## Oryza sativa Os04g0635800 Os04g0635800 protein [Q7XQS0]

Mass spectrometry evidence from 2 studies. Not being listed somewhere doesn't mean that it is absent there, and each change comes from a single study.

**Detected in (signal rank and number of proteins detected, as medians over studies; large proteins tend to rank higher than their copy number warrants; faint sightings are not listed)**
* shoot (Oryza sativa with Rhizoctonia solani)  #2400 of 4300 (1 study)
* shoot  #2400 of 4300 (1 study)
* leaf  #4300 of 6200 (1 study)